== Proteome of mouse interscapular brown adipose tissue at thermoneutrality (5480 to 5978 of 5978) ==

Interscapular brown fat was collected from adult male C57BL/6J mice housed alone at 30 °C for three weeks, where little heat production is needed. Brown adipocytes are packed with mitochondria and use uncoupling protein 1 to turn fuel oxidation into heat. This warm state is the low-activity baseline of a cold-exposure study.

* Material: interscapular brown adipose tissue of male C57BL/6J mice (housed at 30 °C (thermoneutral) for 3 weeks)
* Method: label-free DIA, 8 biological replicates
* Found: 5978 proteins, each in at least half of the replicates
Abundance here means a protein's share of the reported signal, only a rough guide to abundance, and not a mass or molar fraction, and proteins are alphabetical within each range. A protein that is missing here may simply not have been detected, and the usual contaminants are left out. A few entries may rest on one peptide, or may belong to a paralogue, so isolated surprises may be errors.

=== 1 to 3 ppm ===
gene_name	description
Abca1	Phospholipid-transporting ATPase ABCA1
Abca7	ATP-binding cassette sub-family A member 7
Abca8b	ABC-type organic anion transporter ABCA8B
Abcd4	Lysosomal cobalamin transporter ABCD4
Acap2	Arf-GAP with coiled-coil, ANK repeat and PH domain-containing protein 2
Adcy3	Adenylate cyclase type 3
Adnp	Activity-dependent neuroprotector homeobox protein
Agap3	Arf-GAP with GTPase, ANK repeat and PH domain-containing protein 3
Aif1l	Allograft inflammatory factor 1-like
Alg1	Chitobiosyldiphosphodolichol beta-mannosyltransferase
Alg12	Dol-P-Man:Man(7)GlcNAc(2)-PP-Dol alpha-1,6-mannosyltransferase
Alg3	Dol-P-Man:Man(5)GlcNAc(2)-PP-Dol alpha-1,3-mannosyltransferase
Alg9	Alpha-1,2-mannosyltransferase ALG9
Alkbh5	RNA demethylase ALKBH5
Amotl1	Angiomotin-like protein 1
Anapc7	Anaphase-promoting complex subunit 7
Ankrd27	Ankyrin repeat domain-containing protein 27
Ap5z1	AP-5 complex subunit zeta-1
Arap1	Arf-GAP with Rho-GAP domain, ANK repeat and PH domain-containing protein 1
Arhgap27	Rho GTPase-activating protein 27
Arhgap32	Rho GTPase-activating protein 32
Arhgef18	Rho guanine nucleotide exchange factor 18
Arl5a	ADP-ribosylation factor-like protein 5A
Atf7	Cyclic AMP-dependent transcription factor ATF-7
Atg4a	Cysteine protease ATG4A
Bcl10	B-cell lymphoma/leukemia 10
Brca2	Breast cancer type 2 susceptibility protein homolog
Cacnb3/Cacnb4/Cacnb1	Voltage-dependent L-type calcium channel subunit beta-3
Casc3	Protein CASC3
Cc2d1a	Coiled-coil and C2 domain-containing protein 1A
Ccdc117	Coiled-coil domain-containing protein 117
Ccdc186	Coiled-coil domain-containing protein 186
Ccdc30	Coiled-coil domain-containing protein 30
Cd109	CD109 antigen
Cdc40	Pre-mRNA-processing factor 17
Cend1	Cell cycle exit and neuronal differentiation protein 1
Cib1	Calcium and integrin-binding protein 1
Cic	Protein capicua homolog
Cidec	Lipid transferase CIDEC
Clec14a	C-type lectin domain family 14 member A
Clptm1l	Lipid scramblase CLPTM1L
Clstn3	Calsyntenin-3
Cnot11	CCR4-NOT transcription complex subunit 11
Cog3	Conserved oligomeric Golgi complex subunit 3
Coil	Coilin
Cpeb4	Cytoplasmic polyadenylation element-binding protein 4
Cpsf4	Cleavage and polyadenylation specificity factor subunit 4
Ctse	Cathepsin E
Dapk2	Death-associated protein kinase 2
Derl2	Derlin-2
Dnph1	5-hydroxymethyl-dUMP N-hydrolase
Dpy19l1	Protein C-mannosyl-transferase DPY19L1
Dusp22	Dual specificity protein phosphatase 22
Ebna1bp2	Probable rRNA-processing protein EBP2
Eefsec	Selenocysteine-specific elongation factor
Elf1	ETS-related transcription factor Elf-1
Elmo2	Engulfment and cell motility protein 2
Elovl6	Very long chain fatty acid elongase 6
Eml1	Echinoderm microtubule-associated protein-like 1
Enpp2	Autotaxin
Ephb4	Ephrin type-B receptor 4
Ess2	Splicing factor ESS-2 homolog
Etnk1	Ethanolamine kinase 1
Etv6	Transcription factor ETV6
Exosc9	Exosome complex component RRP45
F5	Coagulation factor V
Fam185a	Protein FAM185A
Fam210b	Protein FAM210B, mitochondrial
Fam234b	Protein FAM234B
Fem1aa	Protein fem-1 homolog A-A
Fer	Tyrosine-protein kinase Fer
Fhip1b	FHF complex subunit HOOK-interacting protein 1B
Fig4	Polyphosphoinositide phosphatase
Fitm1	Fat storage-inducing transmembrane protein 1
Fnbp4	Formin-binding protein 4
Fosb	Protein FosB
Fyb1	FYN-binding protein 1
Gas7	Growth arrest-specific protein 7
Gpatch8	G patch domain-containing protein 8
Gpcpd1	Glycerophosphocholine phosphodiesterase GPCPD1
Gtpbp10	GTP-binding protein 10
Hdac6	Protein deacetylase HDAC6
Hddc3	Guanosine-3',5'-bis(diphosphate) 3'-pyrophosphohydrolase MESH1
Hemk2	Methyltransferase HEMK2
Hmbox1	Homeobox-containing protein 1
Hopx	Homeodomain-only protein
Hyal1	Hyaluronidase-1
Ift20	Intraflagellar transport protein 20 homolog
Ints14	Integrator complex subunit 14
Ints4	Integrator complex subunit 4
Ints9	Integrator complex subunit 9
Ipo11	Importin-11
Itch	E3 ubiquitin-protein ligase Itchy
Jtb	Protein JTB
Kat8	Histone acetyltransferase KAT8
Kcnd3	A-type voltage-gated potassium channel KCND3
Kdelr1/Kdelr2	ER lumen protein-retaining receptor 1
Kdm3b	Lysine-specific demethylase 3B
Khdc4	KH homology domain-containing protein 4
Kiaa0319l	Dyslexia-associated protein KIAA0319-like protein
Kiaa1671	Uncharacterized protein KIAA1671
Kif13a	Kinesin-like protein KIF13A
Kif1b	Kinesin-like protein KIF1B
Kifap3	Kinesin-associated protein 3
Kin	DNA/RNA-binding protein KIN17
Kirrel1	Kin of IRRE-like protein 1
Kti12	Protein KTI12 homolog
Lgals8	Galectin-8
Lig3	DNA ligase 3
Lins1	Protein Lines homolog 1
Lire1/Fnbp1	LINE-1 retrotransposable element ORF1 protein
Loxl1	Lysyl oxidase homolog 1
Lrrc45	Leucine-rich repeat-containing protein 45
Ltbp3	Latent-transforming growth factor beta-binding protein 3
Lysmd1	LysM and putative peptidoglycan-binding domain-containing protein 1
Maged1	Melanoma-associated antigen D1
Manea	Glycoprotein endo-alpha-1,2-mannosidase
Mapda	N6-Methyl-AMP deaminase
Med28	Mediator of RNA polymerase II transcription subunit 28
Med8	Mediator of RNA polymerase II transcription subunit 8
Mef2d	Myocyte-specific enhancer factor 2D
Meox2	Homeobox protein MOX-2
Mettl13	eEF1A lysine and N-terminal methyltransferase
Mgme1	Mitochondrial genome maintenance exonuclease 1
Mical1	[F-actin]-monooxygenase MICAL1
Mnat1	CDK-activating kinase assembly factor MAT1
Mphosph6	M-phase phosphoprotein 6
Mrto4	mRNA turnover protein 4 homolog
Mtmr6	Phosphatidylinositol-3,5-bisphosphate 3-phosphatase MTMR6
Mylk2	Myosin light chain kinase 2, skeletal/cardiac muscle
Myo1e	Unconventional myosin-Ie
Naa16	N-alpha-acetyltransferase 16, NatA auxiliary subunit
Nadsyn1	Glutamine-dependent NAD(+) synthetase
Nat10	RNA cytidine acetyltransferase
Ncor2	Nuclear receptor corepressor 2
Nfkbib	NF-kappa-B inhibitor beta
Nhsl3	NHS-like protein 3
Nsun6	tRNA (cytosine(72)-C(5))-methyltransferase NSUN6
Ntaq1	Protein N-terminal glutamine amidohydrolase
Ntpcr	Cancer-related nucleoside-triphosphatase homolog
Osbpl5	Oxysterol-binding protein-related protein 5
Pacs2	Phosphofurin acidic cluster sorting protein 2
Papola	Poly(A) polymerase alpha
Pcbd1/Pcbd2	Pterin-4-alpha-carbinolamine dehydratase
Pde4dip	Myomegalin
Pdss1	All trans-polyprenyl-diphosphate synthase PDSS1
Pdss2	All trans-polyprenyl-diphosphate synthase PDSS2
Pear1	Platelet endothelial aggregation receptor 1
Pelo	Protein pelota homolog
Pelp1	Proline-, glutamic acid- and leucine-rich protein 1
Pex6	Peroxisomal ATPase PEX6
Pex7	Peroxisomal targeting signal 2 receptor
Phf14	PHD finger protein 14
Phf2	Lysine-specific demethylase PHF2
Phlda3	Pleckstrin homology-like domain family A member 3
Pi4kb	Phosphatidylinositol 4-kinase beta
Pik3cb	Phosphatidylinositol 4,5-bisphosphate 3-kinase catalytic subunit beta isoform
Pip4k2b	Phosphatidylinositol 5-phosphate 4-kinase type-2 beta
Pja2	E3 ubiquitin-protein ligase Praja-2
Plcd3	1-phosphatidylinositol 4,5-bisphosphate phosphodiesterase delta-3
Plekhf2	Pleckstrin homology domain-containing family F member 2
Pou2f3	POU domain, class 2, transcription factor 3
Ppil4	Peptidyl-prolyl cis-trans isomerase-like 4
Prmt3	Protein arginine N-methyltransferase 3
Psmg2	Proteasome assembly chaperone 2
Ptgr1	Prostaglandin reductase 1
Ptpn2	Tyrosine-protein phosphatase non-receptor type 2
Ptpn9	Tyrosine-protein phosphatase non-receptor type 9
Pus7	Pseudouridylate synthase 7 homolog
Q80WR5	UPF0688 protein C1orf174 homolog
Q9CRW3	UPF0538 protein C2orf76 homolog
Q9CWU4	UPF0690 protein C1orf52 homolog
Q9D937	Uncharacterized protein C11orf98 homolog
Qtrt2	Queuine tRNA-ribosyltransferase accessory subunit 2
Rapgef5	Rap guanine nucleotide exchange factor 5
Rarres2	Retinoic acid receptor responder protein 2
Rbbp6	E3 ubiquitin-protein ligase RBBP6
Rchy1	RING finger and CHY zinc finger domain-containing protein 1
Rcor1	REST corepressor 1
Renbp	N-acylglucosamine 2-epimerase
Rft1	Man(5)GlcNAc(2)-PP-dolichol translocation protein RFT1
Rgl2	Ral guanine nucleotide dissociation stimulator-like 2
Rgs3	Regulator of G-protein signaling 3
Rhoj	Rho-related GTP-binding protein RhoJ
Rint1	RAD50-interacting protein 1
Rnase4	Ribonuclease 4
Rnaseh2c	Ribonuclease H2 subunit C
Rnf13	E3 ubiquitin-protein ligase RNF13
Rnf5	E3 ubiquitin-protein ligase RNF5
Rpusd4	Pseudouridylate synthase RPUSD4, mitochondrial
Rxra	Retinoic acid receptor RXR-alpha
Rxrb	Retinoic acid receptor RXR-beta
Sbf2	Myotubularin-related protein 13
Sbspon	Somatomedin-B and thrombospondin type-1 domain-containing protein
Scn4b	Sodium channel regulatory subunit beta-4
Sec14l2	SEC14-like protein 2
Secisbp2l	Selenocysteine insertion sequence-binding protein 2-like
Selenos	Selenoprotein S
Sema7a	Semaphorin-7A
Serpina7	Thyroxine-binding globulin
Sh3bp5l	SH3 domain-binding protein 5-like
Siae	Sialate O-acetylesterase
Slc25a15	Mitochondrial ornithine transporter 1
Slc35e1	Solute carrier family 35 member E1
Slc39a14	Metal cation symporter ZIP14
Slc43a2	Large neutral amino acids transporter small subunit 4
Slu7	Pre-mRNA-splicing factor SLU7
Smad4	Mothers against decapentaplegic homolog 4
Smyd1	Histone-lysine N-methyltransferase Smyd1
Snx14	Sorting nexin-14
Sphk2	Sphingosine kinase 2
Sphkap	A-kinase anchor protein SPHKAP
Spns1	Protein spinster homolog 1
Srek1	Splicing regulatory glutamine/lysine-rich protein 1
Srpk2	SRSF protein kinase 2
Sting1	Stimulator of interferon genes protein
Taf10	Transcription initiation factor TFIID subunit 10
Tbc1d10b	TBC1 domain family member 10B
Tek	Angiopoietin-1 receptor
Tep1	Telomerase protein component 1
Terf2	Telomeric repeat-binding factor 2
Tes	Testin
Tex2	Testis-expressed protein 2
Tfip11	Tuftelin-interacting protein 11
Them6	Protein THEM6
Tle3	Transducin-like enhancer protein 3
Tm2d2	TM2 domain-containing protein 2
Tm4sf1	Transmembrane 4 L6 family member 1
Tma16	Translation machinery-associated protein 16
Tmed3	Transmembrane emp24 domain-containing protein 3
Tmem192	Transmembrane protein 192
Tmem242	Transmembrane protein 242
Tmem63b	Mechanosensitive cation channel TMEM63B
Tnip1	TNFAIP3-interacting protein 1
Top3b	DNA topoisomerase 3-beta-1
Tor2a	Prosalusin
Tpcn1	Two pore calcium channel protein 1
Tpsb2	Tryptase beta-2
Trappc10	Trafficking protein particle complex subunit 10
Trim65	E3 ubiquitin-protein ligase TRIM65
Trub1	Pseudouridylate synthase TRUB1
Tsc2	Tuberin
Tspan7	Tetraspanin-7
Tusc1	Tumor suppressor candidate gene 1 protein homolog
Tysnd1	Peroxisomal leader peptide-processing protease
Ubtd2/Ubtd1	Ubiquitin domain-containing protein 2
Uck2	Uridine-cytidine kinase 2
Upf2	Regulator of nonsense transcripts 2
Urgcp	Up-regulator of cell proliferation
Usp40	Ubiquitin carboxyl-terminal hydrolase 40
Vhl	von Hippel-Lindau disease tumor suppressor
Vsnl1/Hpcal4	Visinin-like protein 1
Wdr47	WD repeat-containing protein 47
Wiz	Protein Wiz
Zc2hc1a	Zinc finger C2HC domain-containing protein 1A
Zeb1	Zinc finger E-box-binding homeobox 1
Zfp36l1	mRNA decay activator protein ZFP36L1
Zfx	Zinc finger X-chromosomal protein
Zgpat	Zinc finger CCCH-type with G patch domain-containing protein
Zhx3	Zinc fingers and homeoboxes protein 3
Znf524	Zinc finger protein 524
Znfx1	NFX1-type zinc finger-containing protein 1

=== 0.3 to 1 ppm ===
gene_name	name
Abcc9	ATP-binding cassette sub-family C member 9
Adam9	Disintegrin and metalloproteinase domain-containing protein 9
Akt3	RAC-gamma serine/threonine-protein kinase
Amotl2	Angiomotin-like protein 2
Ankib1	Ankyrin repeat and IBR domain-containing protein 1
Ap4m1	AP-4 complex subunit mu-1
Ap4s1	AP-4 complex subunit sigma-1
Apbb2	Amyloid beta precursor protein binding family B member 2
Arap3	Arf-GAP with Rho-GAP domain, ANK repeat and PH domain-containing protein 3
Arfrp1	ADP-ribosylation factor-related protein 1
Arhgap23	Rho GTPase-activating protein 23
Arhgef15	Rho guanine nucleotide exchange factor 15
Arhgef17	Rho guanine nucleotide exchange factor 17
Arvcf	Splicing regulator ARVCF
Ascc2	Activating signal cointegrator 1 complex subunit 2
Atg101	Autophagy-related protein 101
Atg13	Autophagy-related protein 13
Atp6ap2	Renin receptor
Atp7a	Copper-transporting ATPase 1
Atp9b	Probable phospholipid-transporting ATPase IIB
Atpsckmt	ATP synthase subunit C lysine N-methyltransferase
Atxn3	Ataxin-3
Becn1	Beclin-1
Braf	Serine/threonine-protein kinase B-raf
Brd7	Bromodomain-containing protein 7
Btnl10	Butyrophilin-like protein 10
Bud13	BUD13 homolog
C1rl	Complement C1r subcomponent-like protein
C2	Complement C2
C5ar1	C5a anaphylatoxin chemotactic receptor 1
Ca8	Carbonic anhydrase-related protein
Cables1	CDK5 and ABL1 enzyme substrate 1
Cacna1s	Voltage-dependent L-type calcium channel subunit alpha-1S
Calb2	Calretinin
Capn7	Calpain-7
Carmil1	F-actin-uncapping protein LRRC16A
Ccdc190	Coiled-coil domain-containing protein 190
Ccdc28b	Coiled-coil domain-containing protein 28B
Ccdc97	Coiled-coil domain-containing protein 97
Ceacam2	Cell adhesion molecule CEACAM2
Cep68	Centrosomal protein of 68 kDa
Champ1	Chromosome alignment-maintaining phosphoprotein 1
Chm	Rab proteins geranylgeranyltransferase component A 1
Cox11	Cytochrome c oxidase assembly protein COX11, mitochondrial
Cpe	Carboxypeptidase E
Ctc1	CST complex subunit CTC1
Ctu2	Cytoplasmic tRNA 2-thiolation protein 2
Custos	Protein CUSTOS
Cyp4f3/Cyp4f14	Cytochrome P450 4F3
D8Ertd738e	Leydig cell tumor 10 kDa protein homolog
Ddb2	DNA damage-binding protein 2
Dhrsx	Polyprenol dehydrogenase
Dnajc10	DnaJ homolog subfamily C member 10
Dnmt1	DNA (cytosine-5)-methyltransferase 1
Dop1b	Protein DOP1B
Ebag9	Receptor-binding cancer antigen expressed on SiSo cells
Eef1akmt2	EEF1A lysine methyltransferase 2
Eif4e2	Eukaryotic translation initiation factor 4E type 2
Ell	RNA polymerase II elongation factor ELL
Elmo1	Engulfment and cell motility protein 1
Elp4	Elongator complex protein 4
Eml4	Echinoderm microtubule-associated protein-like 4
Epg5	Ectopic P granules protein 5 homolog
Ercc1	DNA excision repair protein ERCC-1
Erlin1	Erlin-1
Ets1	Protein C-ets-1
Exosc1	Exosome complex component CSL4
Faim	Fas apoptotic inhibitory molecule 1
Fam174a	Membrane protein FAM174A
Fam219b	Protein FAM219B
Fam241a	Uncharacterized protein FAM241A
Fbp1	Fructose-1,6-bisphosphatase 1
Fbxl8	F-box/LRR-repeat protein 8
Fibp	Acidic fibroblast growth factor intracellular-binding protein
Fmn1	Formin-1
Fndc3a	Fibronectin type-III domain-containing protein 3A
Foxn3	Forkhead box protein N3
Fundc1	FUN14 domain-containing protein 1
Gabpb2	GA-binding protein subunit beta-2
Glyctk	Glycerate kinase
Gne	Bifunctional UDP-N-acetylglucosamine 2-epimerase/N-acetylmannosamine kinase
Habp2	Factor VII-activating protease
Heatr5b	HEAT repeat-containing protein 5B
Helz2	3'-5' exoribonuclease HELZ2
Idnk	Probable gluconokinase
Idua	Alpha-L-iduronidase
Iftap	Intraflagellar transport-associated protein
Igf2bp2	Insulin-like growth factor 2 mRNA-binding protein 2
Igfbp5	Insulin-like growth factor-binding protein 5
Igfbp6	Insulin-like growth factor-binding protein 6
Ighv3-6	Ig heavy chain V region 3-6
Impact	Protein IMPACT
Ints5	Integrator complex subunit 5
Ints7	Integrator complex subunit 7
Jph2	Junctophilin-2
Kcnk3	Potassium channel subfamily K member 3
Krt7	Keratin, type II cytoskeletal 7
Lmtk2	Serine/threonine-protein kinase LMTK2
Loxl2	Lysyl oxidase homolog 2
Lrsam1	E3 ubiquitin-protein ligase LRSAM1
Lsm14b	Protein LSM14 homolog B
Ltn1	E3 ubiquitin-protein ligase listerin
Marcksl1	MARCKS-related protein
Marveld1	MARVEL domain-containing protein 1
Mcmbp	Mini-chromosome maintenance complex-binding protein
Med15	Mediator of RNA polymerase II transcription subunit 15
Mettl14	N(6)-adenosine-methyltransferase non-catalytic subunit METTL14
Mfsd3	Major facilitator superfamily domain-containing protein 3
Mier1	Mesoderm induction early response protein 1
Mmp2	72 kDa type IV collagenase
Mtmr14	Phosphatidylinositol-3,5-bisphosphate 3-phosphatase MTMR14
Myo19	Unconventional myosin-XIX
Myo1g/Myo1d	Unconventional myosin-Ig
Neo1	Neogenin
Nol8	Nucleolar protein 8
Nosip	Nitric oxide synthase-interacting protein
Nr2f6/Nr2f1	Nuclear receptor subfamily 2 group F member 6
Nsrp1	Nuclear speckle splicing regulatory protein 1
Nxf1	Nuclear RNA export factor 1
Nxt2/Nxt1	NTF2-related export protein 2
Ogfod1	Prolyl 3-hydroxylase OGFOD1
Orai1	Calcium release-activated calcium channel protein 1
Osgepl1	tRNA N6-adenosine threonylcarbamoyltransferase, mitochondrial
P01630	Ig kappa chain V-II region 7S34.1
P01741	Ig heavy chain V region
Parp12	Protein mono-ADP-ribosyltransferase PARP12
Paxbp1	PAX3- and PAX7-binding protein 1
Pcdh12	Protocadherin-12
Pde1b	Dual specificity calcium/calmodulin-dependent 3',5'-cyclic nucleotide phosphodiesterase 1B
Pdlim2	PDZ and LIM domain protein 2
Pdxp	Chronophin
Phf11	PHD finger protein 11
Phka1	Phosphorylase b kinase regulatory subunit alpha, skeletal muscle isoform
Pik3c2a	Phosphatidylinositol 4-phosphate 3-kinase C2 domain-containing subunit alpha
Pitpnm2	Membrane-associated phosphatidylinositol transfer protein 2
Pla2g7	Platelet-activating factor acetylhydrolase
Plcg2	1-phosphatidylinositol 4,5-bisphosphate phosphodiesterase gamma-2
Ppdpf	Pancreatic progenitor cell differentiation and proliferation factor
Ppfia3/Ppfia2	Liprin-alpha-3
Prkd1/Prkd2	Serine/threonine-protein kinase D1
Prmt9	Protein arginine N-methyltransferase 9
Proc	Vitamin K-dependent protein C
Prpf18	Pre-mRNA-splicing factor 18
Pxk	PX domain-containing protein kinase-like protein
Rab32	Ras-related protein Rab-32
Rai1	Retinoic acid-induced protein 1
Rasgrp2	RAS guanyl-releasing protein 2
Rbl2	Retinoblastoma-like protein 2
Rbsn	Rabenosyn-5
Rell1	RELT-like protein 1
Rictor	Rapamycin-insensitive companion of mTOR
Ring1	E3 ubiquitin-protein ligase RING1
Rp1	Oxygen-regulated protein 1
Rpl37	Large ribosomal subunit protein eL37
Rrp1	Ribosomal RNA processing protein 1 homolog A
Rrp15	RRP15-like protein
Rtn1	Reticulon-1
Runx1t1	Protein CBFA2T1
Scaf4	SR-related and CTD-associated factor 4
Scgb2b20	Secretoglobin family 2B member 20
Serpine2	Glia-derived nexin
Sfswap	Splicing factor, suppressor of white-apricot homolog
Sfxn4	Sideroflexin-4
Sh3bp1	SH3 domain-binding protein 1
Sirt1	NAD-dependent protein deacetylase sirtuin-1
Slc16a3	Monocarboxylate transporter 4
Slc26a6	Solute carrier family 26 member 6
Slc28a2	Sodium/nucleoside cotransporter 2
Slc39a10	Zinc transporter ZIP10
Slc44a3	Choline transporter-like protein 3
Slc7a6	Y+L amino acid transporter 2
Slc7a8	Large neutral amino acids transporter small subunit 2
Snupn	Snurportin-1
Spg11	Spatacsin
Spinkl	Serine protease inhibitor kazal-like protein, minor form
Spon1	Spondin-1
Ssc5d	Soluble scavenger receptor cysteine-rich domain-containing protein SSC5D
Stn1	CST complex subunit STN1
Stx3	Syntaxin-3
Taf7	Transcription initiation factor TFIID subunit 7
Tfcp2	Alpha-globin transcription factor CP2
Tfpi	Tissue factor pathway inhibitor
Thbs4	Thrombospondin-4
Tjap1	Tight junction-associated protein 1
Tle5	TLE family member 5
Tlk2	Serine/threonine-protein kinase tousled-like 2
Tmcc1	Transmembrane and coiled-coil domains protein 1
Tmem87b	Transmembrane protein 87B
Tnfrsf1a	Tumor necrosis factor receptor superfamily member 1A
Tpbgl	Trophoblast glycoprotein-like
Tsc22d1	TSC22 domain family protein 1
Tspan31	Tetraspanin-31
Ttc33	Tetratricopeptide repeat protein 33
Tut7	Terminal uridylyltransferase 7
Txnl4a	Thioredoxin-like protein 4A
Ube2q1	Ubiquitin-conjugating enzyme E2 Q1
Ubr1	E3 ubiquitin-protein ligase UBR1
Uimc1	BRCA1-A complex subunit RAP80
Usf1/Usf2	Upstream stimulatory factor 1
Usf2	Upstream stimulatory factor 2
Utp14a	U3 small nucleolar RNA-associated protein 14 homolog A
Vasn	Vasorin
Vps41	Vacuolar protein sorting-associated protein 41 homolog
Vps50	Syndetin
Wdr12	Ribosome biogenesis protein WDR12
Wdr59	GATOR2 complex protein WDR59
Wdr89	WD repeat-containing protein 89
Xrn1	5'-3' exoribonuclease 1
Yod1	Ubiquitin thioesterase OTU1
Zfand3	AN1-type zinc finger protein 3
Zfp91	E3 ubiquitin-protein ligase ZFP91
Znf185	Zinc finger protein 185
Znf24	Zinc finger protein 24
Znf330	Zinc finger protein 330
Zyg11b	Protein zyg-11 homolog B

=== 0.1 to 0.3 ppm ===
gene	protein_name
Ankrd9	Ankyrin repeat domain-containing protein 9
C9orf72	Guanine nucleotide exchange factor C9orf72 homolog
Cd180	CD180 antigen
Clmn	Calmin
Dhfr	Dihydrofolate reductase
Efna1	Ephrin-A1
Gba2	Non-lysosomal glucosylceramidase
Hdac7	Histone deacetylase 7
Ift27	Intraflagellar transport protein 27 homolog
Igf1	Insulin-like growth factor 1
Leprot	Leptin receptor gene-related protein
Magi1	Membrane-associated guanylate kinase, WW and PDZ domain-containing protein 1
Mepce	7SK snRNA methylphosphate capping enzyme
Ngdn	Neuroguidin
Nipbl	Nipped-B-like protein
Ptpn18	Tyrosine-protein phosphatase non-receptor type 18
Sec61a2	Protein transport protein Sec61 subunit alpha isoform 2
Sos1	Son of sevenless homolog 1
Tmem129	E3 ubiquitin-protein ligase TM129
Tsc1	Hamartin
Txnl4b	Thioredoxin-like protein 4B

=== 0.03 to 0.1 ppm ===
symbol	name
Micall2/Micall1	MICAL-like protein 2